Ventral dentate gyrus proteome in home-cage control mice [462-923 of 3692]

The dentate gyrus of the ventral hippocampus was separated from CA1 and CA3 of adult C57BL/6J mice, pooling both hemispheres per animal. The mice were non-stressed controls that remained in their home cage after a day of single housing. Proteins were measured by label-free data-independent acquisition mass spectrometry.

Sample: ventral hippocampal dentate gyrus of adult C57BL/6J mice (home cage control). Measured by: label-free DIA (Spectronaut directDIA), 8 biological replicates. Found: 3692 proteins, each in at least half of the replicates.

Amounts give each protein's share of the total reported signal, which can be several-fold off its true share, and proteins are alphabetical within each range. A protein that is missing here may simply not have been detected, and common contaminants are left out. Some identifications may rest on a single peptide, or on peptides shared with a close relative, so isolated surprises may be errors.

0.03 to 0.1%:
Alanine--tRNA ligase, cytoplasmic (Aars1); ATP-citrate synthase (Acly); Gamma-adducin (Add3); Adenosylhomocysteinase (Ahcy); S-adenosylhomocysteine hydrolase-like protein 1 (Ahcyl1); Putative adenosylhomocysteinase 3 (Ahcyl2); Adenylate kinase 4, mitochondrial (Ak4); Adenylate kinase isoenzyme 5 (Ak5); Aldo-keto reductase family 1 member A1 (Akr1a1); Methylmalonate-semialdehyde/malonate-semialdehyde dehydrogenase [acylating], mitochondrial (Aldh6a1); Annexin A5 (Anxa5); AP-1 complex subunit beta-1 (Ap1b1); ATP synthase F(1) complex subunit delta, mitochondrial (Atp5f1d); V-type proton ATPase 16 kDa proteolipid subunit c (Atp6v0c).
V-type proton ATPase subunit H (Atp6v1h); Phospholipid-transporting ATPase IA (Atp8a1); BAR/IMD domain-containing adapter protein 2 (Baiap2); Protein bassoon (Bsn); Cell adhesion molecule 3 (Cadm3); Adenylyl cyclase-associated protein 2 (Cap2); T-complex protein 1 subunit epsilon (Cct5); CDP-diacylglycerol--inositol 3-phosphatidyltransferase (Cdipt); Contactin-associated protein 1 (Cntnap1); Coronin-2A (Coro2a); Coronin-2B (Coro2b); Cathepsin D (Ctsd); Cytochrome b5 type B (Cyb5b); Drebrin-like protein (Dbnl).
Dynactin subunit 2 (Dctn2); N(G),N(G)-dimethylarginine dimethylaminohydrolase 1 (Ddah1); DNA damage-binding protein 1 (Ddb1); D-dopachrome decarboxylase (Ddt); ATP-dependent RNA helicase DDX1 (Ddx1); Probable ATP-dependent RNA helicase DDX5 (Ddx5); Disks large homolog 2 (Dlg2); Disks large homolog 4 (Dlg4); DmX-like protein 2 (Dmxl2); Dynamin-1-like protein (Dnm1l); Dihydropyrimidinase-related protein 5 (Dpysl5); Band 4.1-like protein 1 (Epb41l1); Electron transfer flavoprotein subunit alpha, mitochondrial (Etfa); Ferritin heavy chain (Fth1).
Neuromodulin (Gap43); Guanine nucleotide-binding protein G(q) subunit alpha (Gnaq); Guanine nucleotide-binding protein G(I)/G(S)/G(O) subunit gamma-7 (Gng7); Glycerol-3-phosphate dehydrogenase [NAD(+)], cytoplasmic (Gpd1); G protein-regulated inducer of neurite outgrowth 1 (Gprin1); Glyoxylate reductase/hydroxypyruvate reductase (Grhpr); Glutamate receptor ionotropic, NMDA 1 (Grin1); Glutathione S-transferase A4 (Gsta4); Heterogeneous nuclear ribonucleoprotein L (Hnrnpl); Heterogeneous nuclear ribonucleoprotein M (Hnrnpm); Neuron-specific calcium-binding protein hippocalcin (Hpca); Hypoxanthine-guanine phosphoribosyltransferase (Hprt1); GTPase HRas (Hras); Isoleucine--tRNA ligase, mitochondrial (Iars2).
Isocitrate dehydrogenase [NADP] cytoplasmic (Idh1); Inositol-trisphosphate 3-kinase A (Itpka); Isovaleryl-CoA dehydrogenase, mitochondrial (Ivd); Kinesin-like protein KIF2A (Kif2a); Leucine-rich glioma-inactivated protein 1 (Lgi1); Lon protease homolog, mitochondrial (Lonp1); Latexin (Lxn); Microtubule-associated protein 4 (Map4); Mitogen-activated protein kinase 3 (Mapk3); Mitochondrial carrier homolog 2 (Mtch2); NADH dehydrogenase [ubiquinone] 1 alpha subcomplex subunit 12 (Ndufa12); NADH dehydrogenase [ubiquinone] 1 alpha subcomplex subunit 5 (Ndufa5); NADH dehydrogenase [ubiquinone] 1 alpha subcomplex subunit 9, mitochondrial (Ndufa9); NADH dehydrogenase [ubiquinone] 1 beta subcomplex subunit 5, mitochondrial (Ndufb5).
NADH dehydrogenase [ubiquinone] 1 subunit C2 (Ndufc2); Neurofilament light polypeptide (Nefl); Neurofilament medium polypeptide (Nefm); Neuronal pentraxin-1 (Nptx1); Neuronal cell adhesion molecule (Nrcam); Diphosphoinositol polyphosphate phosphohydrolase 1 (Nudt3); Nuclear pore complex protein Nup93 (Nup93); Polyadenylate-binding protein 1 (Pabpc1); Serine/threonine-protein kinase PAK 1 (Pak1); Protein PALS2 (Pals2); Protein-L-isoaspartate(D-aspartate) O-methyltransferase (Pcmt1); Pyruvate dehydrogenase protein X component, mitochondrial (Pdhx); Pyridoxal kinase (Pdxk); Astrocytic phosphoprotein PEA-15 (Pea15).
ATP-dependent 6-phosphofructokinase, liver type (Pfkl); Glucose 1,6-bisphosphate synthase (Pgm2l1); Membrane-associated progesterone receptor component 1 (Pgrmc1); Phytanoyl-CoA hydroxylase-interacting protein (Phyhip); 5'-3' exonuclease PLD3 (Pld3); Phospholipid phosphatase 3 (Plpp3); Peptidyl-prolyl cis-trans isomerase B (Ppib); Peptidyl-prolyl cis-trans isomerase D (Ppid); Protein phosphatase 1E (Ppm1e); Serine/threonine-protein phosphatase PP1-alpha catalytic subunit (Ppp1ca); Proline-rich transmembrane protein 1 (Prrt1); Phosphoserine aminotransferase (Psat1); Proteasome subunit beta type-1 (Psmb1); Transcriptional regulator protein Pur-beta (Purb).
Dihydropteridine reductase (Qdpr); Protein rogdi homolog (Rogdi); Rabphilin-3A (Rph3a); Large ribosomal subunit protein uL11 (Rpl12); Large ribosomal subunit protein eL13 (Rpl13); Large ribosomal subunit protein eL22 (Rpl22); Large ribosomal subunit protein eL36 (Rpl36); Large ribosomal subunit protein uL30 (Rpl7); Small ribosomal subunit protein uS8 (Rps15a); Small ribosomal subunit protein eS8 (Rps8); Serine--tRNA ligase, cytoplasmic (Sars1); Septin-6 (Septin6); Vesicular inhibitory amino acid transporter (Slc32a1); Small nuclear ribonucleoprotein G (Snrpg).
Serine/arginine-rich splicing factor 1 (Srsf1); Syntaxin-1A (Stx1a); Transaldolase (Taldo1); T-complex protein 1 subunit alpha (Tcp1); Transmembrane emp24 domain-containing protein 10 (Tmed10); Twinfilin-1 (Twf1); Thioredoxin-like protein 1 (Txnl1); NEDD8-conjugating enzyme Ubc12 (Ube2m); Cytochrome b-c1 complex subunit 6, mitochondrial (Uqcrh); Vacuolar protein sorting-associated protein 35 (Vps35); WD repeat-containing protein 7 (Wdr7).

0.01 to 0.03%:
Abl interactor 2 (Abi2); Active breakpoint cluster region-related protein (Abr); 3-ketoacyl-CoA thiolase, mitochondrial (Acaa2); Low molecular weight phosphotyrosine protein phosphatase (Acp1); Long-chain-fatty-acid--CoA ligase ACSBG1 (Acsbg1); Long-chain-fatty-acid--CoA ligase 6 (Acsl6); Alpha-actinin-4 (Actn4); Actin-related protein 3B (Actr3b); Alcohol dehydrogenase class-3 (Adh5); Mitochondrial inner membrane m-AAA protease component AFG3L2 (Afg3l2); Arf-GAP with GTPase, ANK repeat and PH domain-containing protein 2 (Agap2); Arf-GAP with GTPase, ANK repeat and PH domain-containing protein 3 (Agap3); A-kinase anchor protein 5 (Akap5); CD166 antigen (Alcam); Cytosolic 10-formyltetrahydrofolate dehydrogenase (Aldh1l1); Aldehyde dehydrogenase family 3 member A2 (Aldh3a2); Protein angel homolog 2 (Angel2); Ankyrin-2 (Ank2); Acidic leucine-rich nuclear phosphoprotein 32 family member A (Anp32a); Annexin A7 (Anxa7); MICOS complex subunit Mic26 (Apoo); ADP-ribosylation factor-like protein 3 (Arl3); PRA1 family protein 3 (Arl6ip5); Bifunctional purine biosynthesis protein ATIC (Atic); Sarcoplasmic/endoplasmic reticulum calcium ATPase 1 (Atp2a1); Plasma membrane calcium-transporting ATPase 4 (Atp2b4); ATP synthase F(1) complex subunit epsilon, mitochondrial (Atp5f1e); Branched-chain-amino-acid aminotransferase, cytosolic (Bcat1); Serine hydrolase BPHL (Bphl).
3'(2'),5'-bisphosphate nucleotidase 1 (Bpnt1); Protein BRICK1 (Brk1); Basigin (Bsg); Complement component 1 Q subcomponent-binding protein, mitochondrial (C1qbp); Complement C1q subcomponent subunit C (C1qc); Voltage-dependent calcium channel gamma-8 subunit (Cacng8); Cell adhesion molecule 1 (Cadm1); Calbindin (Calb1); Calcium/calmodulin-dependent protein kinase type II subunit gamma (Camk2g); Calpain-2 catalytic subunit (Capn2); Caskin-1 (Caskin1); T-complex protein 1 subunit delta (Cct4); T-complex protein 1 subunit zeta (Cct6a); T-complex protein 1 subunit eta (Cct7); OX-2 membrane glycoprotein (Cd200); Leukocyte surface antigen CD47 (Cd47); Centromere protein V (Cenpv); Centrosome-associated protein CEP250 (Cep250); MICOS complex subunit Mic19 (Chchd3); CAP-Gly domain-containing linker protein 2 (Clip2); Clusterin (Clu); COP9 signalosome complex subunit 8 (Cops8); Coronin-1B (Coro1b); Coronin-1C (Coro1c); Carboxypeptidase E (Cpe); Complexin-1 (Cplx1); Copine-7 (Cpne7); Adapter molecule crk (Crk); Casein kinase II subunit alpha (Csnk2a1).
Casein kinase II subunit beta (Csnk2b); Cysteine and glycine-rich protein 1 (Csrp1); Catenin alpha-2 (Ctnna2); Catenin beta-1 (Ctnnb1); Catenin delta-2 (Ctnnd2); Cortactin-binding protein 2 (Cttnbp2); NADH-cytochrome b5 reductase 3 (Cyb5r3); Aspartate--tRNA ligase, cytoplasmic (Dars1); Dynactin subunit 1 (Dctn1); Dolichyl-diphosphooligosaccharide--protein glycosyltransferase 48 kDa subunit (Ddost); Diacylglycerol kinase beta (Dgkb); Diacylglycerol kinase gamma (Dgkg); GTP-binding protein Di-Ras2 (Diras2); Disks large homolog 3 (Dlg3); Dynamin-3 (Dnm3); Aspartyl aminopeptidase (Dnpep); A-type potassium channel modulatory protein DPP6 (Dpp6); Cytoplasmic dynein 1 light intermediate chain 1 (Dync1li1); Elongation factor 1-beta (Eef1b); Elongation factor 1-delta (Eef1d); Elongation factor-like GTPase 1 (Efl1); EH domain-containing protein 3 (Ehd3); Eukaryotic translation initiation factor 2 subunit 1 (Eif2s1); ELAV-like protein 1 (Elavl1); Elongin-B (Elob); Endonuclease domain-containing 1 protein (Endod1); Mammalian ependymin-related protein 1 (Epdr1); Ephrin type-A receptor 4 (Epha4); Epsin-1 (Epn1).
Epidermal growth factor receptor substrate 15-like 1 (Eps15l1); ERC protein 2 (Erc2); Endoplasmic reticulum resident protein 29 (Erp29); Electron transfer flavoprotein-ubiquinone oxidoreductase, mitochondrial (Etfdh); Fatty-acid amide hydrolase 1 (Faah); Fatty acid-binding protein, heart (Fabp3); Fatty acid-binding protein 5 (Fabp5); Oxaloacetate tautomerase Fahd2a, mitochondrial (Fahd2a); Protein FAM162A (Fam162a); Fatty acid synthase (Fasn); F-box only protein 2 (Fbxo2); Peptidyl-prolyl cis-trans isomerase FKBP2 (Fkbp2); Flotillin-1 (Flot1); Fructosamine-3-kinase (Fn3k); FERM and PDZ domain-containing protein 4 (Frmpd4); RNA-binding protein FUS (Fus); Neutral alpha-glucosidase AB (Ganab); Glycine--tRNA ligase (Gars1); Ganglioside-induced differentiation-associated protein 1 (Gdap1); ATPase GET3 (Get3); Glyoxalase domain-containing protein 4 (Glod4); Glutaredoxin-1 (Glrx); Glia maturation factor beta (Gmfb); Guanine nucleotide-binding protein subunit alpha-11 (Gna11); Guanine nucleotide-binding protein subunit alpha-13 (Gna13); Guanine nucleotide-binding protein G(I)/G(S)/G(O) subunit gamma-2 (Gng2); Guanine nucleotide-binding protein G(I)/G(S)/G(O) subunit gamma-3 (Gng3); Golgin subfamily A member 2 (Golga2); G-protein coupled receptor 37-like 1 (Gpr37l1).
COP9 signalosome complex subunit 1 (Gps1); Growth factor receptor-bound protein 2 (Grb2); Glutamate receptor ionotropic, NMDA 2B (Grin2b); Histone H1.0 (H1-0); Trifunctional enzyme subunit alpha, mitochondrial (Hadha); Hyaluronan and proteoglycan link protein 4 (Hapln4); Haloacid dehalogenase-like hydrolase domain-containing protein 2 (Hdhd2); 3-hydroxyisobutyrate dehydrogenase, mitochondrial (Hibadh); Heterogeneous nuclear ribonucleoprotein A1 (Hnrnpa1); Heterogeneous nuclear ribonucleoprotein A/B (Hnrnpab); Heterogeneous nuclear ribonucleoprotein H (Hnrnph1); Heterogeneous nuclear ribonucleoprotein U-like protein 2 (Hnrnpul2); Heterochromatin protein 1-binding protein 3 (Hp1bp3); Hippocalcin-like protein 1 (Hpcal1); 3-hydroxyacyl-CoA dehydrogenase type-2 (Hsd17b10); Isocitrate dehydrogenase [NADP], mitochondrial (Idh2); Insulin receptor-related protein (Insrr); IQ motif and SEC7 domain-containing protein 1 (Iqsec1); Inosine triphosphate pyrophosphatase (Itpa); Kelch repeat and BTB domain-containing protein 11 (Kbtbd11); Voltage-gated potassium channel subunit beta-2 (Kcnab2); Far upstream element-binding protein 2 (Khsrp); Glutathione S-transferase LANCL1 (Lancl1); Cytosol aminopeptidase (Lap3); Mitochondrial proton/calcium exchanger protein (Letm1); Leucine-rich repeat and immunoglobulin-like domain-containing nogo receptor-interacting protein 1 (Lingo1); Leukotriene A-4 hydrolase (Lta4h); MAP kinase-activating death domain protein (Madd); Myelin-associated glycoprotein (Mag).
Amine oxidase [flavin-containing] A (Maoa); Amine oxidase [flavin-containing] B (Maob); Myristoylated alanine-rich C-kinase substrate (Marcks); Matrin-3 (Matr3); Calcium uniporter protein, mitochondrial (Mcu); Monoglyceride lipase (Mgll); MICOS complex subunit MIC13 (Micos13); Adenylyltransferase and sulfurtransferase MOCS3 (Mocs3); Myelin-oligodendrocyte glycoprotein (Mog); Mitochondrial pyruvate carrier 2 (Mpc2); MAGUK p55 subfamily member 2 (Mpp2); C-1-tetrahydrofolate synthase, cytoplasmic (Mthfd1); Monofunctional C1-tetrahydrofolate synthase, mitochondrial (Mthfd1l); Exosome RNA helicase MTR4 (Mtrex); Myeloid-associated differentiation marker (Myadm); Myelin expression factor 2 (Myef2); Asparagine--tRNA ligase, cytoplasmic (Nars1); Neurobeachin (Nbea); NCK-interacting protein with SH3 domain (Nckipsd); Protein NDRG3 (Ndrg3); Protein NDRG4 (Ndrg4); NADH dehydrogenase [ubiquinone] 1 alpha subcomplex subunit 2 (Ndufa2); NADH dehydrogenase [ubiquinone] 1 alpha subcomplex subunit 6 (Ndufa6); NADH dehydrogenase [ubiquinone] 1 alpha subcomplex subunit 7 (Ndufa7); NADH dehydrogenase [ubiquinone] 1 alpha subcomplex subunit 8 (Ndufa8); NADH dehydrogenase [ubiquinone] 1 beta subcomplex subunit 1 (Ndufb1); NADH dehydrogenase [ubiquinone] 1 beta subcomplex subunit 7 (Ndufb7); NADH dehydrogenase [ubiquinone] 1 beta subcomplex subunit 8, mitochondrial (Ndufb8); NADH dehydrogenase [ubiquinone] 1 beta subcomplex subunit 9 (Ndufb9).
NADH dehydrogenase [ubiquinone] iron-sulfur protein 7, mitochondrial (Ndufs7); N-terminal EF-hand calcium-binding protein 2 (Necab2); Non-POU domain-containing octamer-binding protein (Nono); Neuronal pentraxin receptor (Nptxr); 5'(3')-deoxyribonucleotidase, cytosolic type (Nt5c); 5'-nucleotidase domain-containing protein 3 (Nt5dc3); Numb-like protein (Numbl); Ornithine aminotransferase, mitochondrial (Oat); Obg-like ATPase 1 (Ola1); Dynamin-like GTPase OPA1, mitochondrial (Opa1); Oxysterol-binding protein-related protein 1 (Osbpl1a); Proliferation-associated protein 2G4 (Pa2g4); Phosphofurin acidic cluster sorting protein 1 (Pacs1); Platelet-activating factor acetylhydrolase IB subunit beta (Pafah1b1); Platelet-activating factor acetylhydrolase IB subunit alpha2 (Pafah1b2); Propionyl-CoA carboxylase alpha chain, mitochondrial (Pcca); Propionyl-CoA carboxylase beta chain, mitochondrial (Pccb); Phosphoenolpyruvate carboxykinase [GTP], mitochondrial (Pck2); Protein piccolo (Pclo); Protein disulfide-isomerase A6 (Pdia6); [Pyruvate dehydrogenase (acetyl-transferring)] kinase isozyme 3, mitochondrial (Pdk3); 6-phosphogluconate dehydrogenase, decarboxylating (Pgd); 6-phosphogluconolactonase (Pgls); Phytanoyl-CoA hydroxylase-interacting protein-like (Phyhipl); Phosphatidylinositol 5-phosphate 4-kinase type-2 beta (Pip4k2b); Phosphatidylinositol 4-phosphate 5-kinase type-1 gamma (Pip5k1c); Plakophilin-4 (Pkp4); 1-phosphatidylinositol 4,5-bisphosphate phosphodiesterase delta-1 (Plcd1); Pyridoxal phosphate homeostasis protein (Plpbp).
Phospholipid phosphatase-related protein type 4 (Plppr4); NADPH--cytochrome P450 reductase (Por); Inorganic pyrophosphatase (Ppa1); Protein phosphatase methylesterase 1 (Ppme1); Serine/threonine-protein phosphatase PP1-beta catalytic subunit (Ppp1cb); Serine/threonine-protein phosphatase PP1-gamma catalytic subunit (Ppp1cc); Neurabin-2 (Ppp1r9b); Serine/threonine-protein phosphatase 2A 55 kDa regulatory subunit B alpha isoform (Ppp2r2a); Serine/threonine-protein phosphatase 2A 56 kDa regulatory subunit gamma isoform (Ppp2r5c); Serine/threonine-protein phosphatase 2A 56 kDa regulatory subunit epsilon isoform (Ppp2r5e); cAMP-dependent protein kinase type II-alpha regulatory subunit (Prkar2a); cAMP-dependent protein kinase type II-beta regulatory subunit (Prkar2b); Protein kinase C epsilon type (Prkce); Ribose-phosphate pyrophosphokinase 1 (Prps1); Peroxiredoxin-like 2A (Prxl2a); Prostamide/prostaglandin F synthase (Prxl2b); Proteasome subunit alpha type-2 (Psma2); Proteasome subunit alpha type-3 (Psma3); Proteasome subunit alpha type-5 (Psma5); Proteasome subunit alpha type-6 (Psma6); Proteasome subunit beta type-2 (Psmb2); 26S proteasome regulatory subunit 4 (Psmc1); 26S proteasome regulatory subunit 7 (Psmc2); 26S proteasome regulatory subunit 6A (Psmc3); 26S proteasome regulatory subunit 6B (Psmc4); Protein-tyrosine kinase 2-beta (Ptk2b); Ras-related protein Rab-10 (Rab10); Ras-related protein Rab-11B (Rab11b); Ras-related protein Rab-18 (Rab18).
Ras-related protein Rab-2A (Rab2a); Ras-related protein Rab-3B (Rab3b); Ras-related protein Rab-6A (Rab6a); Ras-related protein Rab-6B (Rab6b); Geranylgeranyl transferase type-2 subunit alpha (Rabggta); Ras-related protein Ral-A (Rala); Ran-specific GTPase-activating protein (Ranbp1); Ras-related protein Rap-2b (Rap2b); Rap guanine nucleotide exchange factor 2 (Rapgef2); RasGAP-activating-like protein 1 (Rasal1); RNA-binding protein 14 (Rbm14); RalBP1-associated Eps domain-containing protein 1 (Reps1); Transforming protein RhoA (Rhoa); Mitochondrial Rho GTPase 1 (Rhot1); Ribonuclease inhibitor (Rnh1); Aminopeptidase B (Rnpep); Rho-associated protein kinase 2 (Rock2); Large ribosomal subunit protein uL1 (Rpl10a); Large ribosomal subunit protein uL5 (Rpl11); Large ribosomal subunit protein uL13 (Rpl13a); Large ribosomal subunit protein eL14 (Rpl14); Large ribosomal subunit protein uL22 (Rpl17); Large ribosomal subunit protein eL20 (Rpl18a); Large ribosomal subunit protein uL14 (Rpl23); Large ribosomal subunit protein uL23 (Rpl23a); Large ribosomal subunit protein eL24 (Rpl24); Large ribosomal subunit protein eL27 (Rpl27); Large ribosomal subunit protein uL3 (Rpl3); Large ribosomal subunit protein eL30 (Rpl30).
Large ribosomal subunit protein uL29 (Rpl35); Large ribosomal subunit protein uL4 (Rpl4); Large ribosomal subunit protein uL18 (Rpl5); Large ribosomal subunit protein eL8 (Rpl7a); Large ribosomal subunit protein uL2 (Rpl8); Large ribosomal subunit protein uL10 (Rplp0); Large ribosomal subunit protein P1 (Rplp1); Large ribosomal subunit protein P2 (Rplp2); Small ribosomal subunit protein eS10 (Rps10); Small ribosomal subunit protein uS17 (Rps11); Small ribosomal subunit protein eS12 (Rps12); Small ribosomal subunit protein uS9 (Rps16); Small ribosomal subunit protein eS19 (Rps19); Small ribosomal subunit protein uS3 (Rps3); Small ribosomal subunit protein eS1 (Rps3a); Small ribosomal subunit protein uS7 (Rps5); RNA-splicing ligase RtcB homolog (Rtcb); Sacsin (Sacs); Secretory carrier-associated membrane protein 1 (Scamp1); Saccharopine dehydrogenase-like oxidoreductase (Sccpdh); Secretogranin-2 (Scg2); Secernin-1 (Scrn1); Septin-11 (Septin11); Septin-8 (Septin8); Septin-9 (Septin9); Protein SET (Set); Splicing factor, proline- and glutamine-rich (Sfpq); SH3-containing GRB2-like protein 3-interacting protein 1 (Sgip1); Small glutamine-rich tetratricopeptide repeat-containing protein alpha (Sgta).
SH3 and multiple ankyrin repeat domains protein 1 (Shank1); SH3 and multiple ankyrin repeat domains protein 3 (Shank3); NAD-dependent protein deacetylase sirtuin-2 (Sirt2); Solute carrier family 2, facilitated glucose transporter member 1 (Slc2a1); Sodium- and chloride-dependent GABA transporter 3 (Slc6a11); Sodium/calcium exchanger 1 (Slc8a1); Syntaphilin (Snph); Small nuclear ribonucleoprotein Sm D3 (Snrpd3); Sorting nexin-12 (Snx12); Sorting nexin-3 (Snx3); Sepiapterin reductase (Spr); SRC kinase signaling inhibitor 1 (Srcin1); Sorcin (Sri); Spermidine synthase (Srm); Serine racemase (Srr); Serine/arginine-rich splicing factor 3 (Srsf3); Serine/arginine-rich splicing factor 7 (Srsf7); Stathmin (Stmn1); Protein stum homolog (Stum); Syntaxin-7 (Stx7); Protein SGT1 homolog (Sugt1); Synaptopodin (Synpo); TAR DNA-binding protein 43 (Tardbp); Acyl-coenzyme A thioesterase THEM4 (Them4); Mitochondrial import inner membrane translocase subunit Tim13 (Timm13); TOM1-like protein 2 (Tom1l2); Tropomyosin alpha-1 chain (Tpm1); Tripeptidyl-peptidase 2 (Tpp2); Translationally-controlled tumor protein (Tpt1).
Trafficking protein particle complex subunit 3 (Trappc3); Thiosulfate sulfurtransferase (Tst); Protein tweety homolog 1 (Ttyh1); Thioredoxin (Txn); Ubiquitin-conjugating enzyme E2 K (Ube2k); UTP--glucose-1-phosphate uridylyltransferase (Ugp2); Cytochrome b-c1 complex subunit 9 (Uqcr10); Vesicle-associated membrane protein-associated protein A (Vapa); Synaptic vesicle membrane protein VAT-1 homolog (Vat1); Versican core protein (Vcan); Vimentin (Vim); Vacuolar protein sorting-associated protein 26B (Vps26b); Vacuolar protein sorting-associated protein 29 (Vps29); Tryptophan--tRNA ligase, cytoplasmic (Wars1); Actin nucleation-promoting factor WASL (Wasl); WD repeat-containing protein 37 (Wdr37); WD repeat-containing protein 47 (Wdr47); WAS/WASL-interacting protein family member 3 (Wipf3); Xaa-Pro aminopeptidase 1 (Xpnpep1); Tyrosine--tRNA ligase, cytoplasmic (Yars1).